# Plasmodium falciparum PF3D7_0113200 – Uncharacterized protein [B9ZSJ1]

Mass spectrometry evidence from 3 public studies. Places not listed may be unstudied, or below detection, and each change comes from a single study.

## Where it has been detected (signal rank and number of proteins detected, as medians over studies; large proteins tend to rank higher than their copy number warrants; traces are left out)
- asexual blood stage (Plasmodium falciparum with Homo sapiens); no. 1900 of 5900 (1 study)
- cultured cells; no. 1700 of 3800 (2 studies, 1300 to 2100)
- gametocytes; no. 2900 of 4300 (1 study)

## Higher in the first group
- GID2 knockout vs wild type — Plasmodium falciparum parasites in cultured human red blood cells, whole cell lysate — 1.8× (n=5)

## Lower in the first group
- DPL deletion vs wild type, day 6 — Plasmodium falciparum IGP2 gametocytes in cultured human red blood cells — 1.5× (n=4)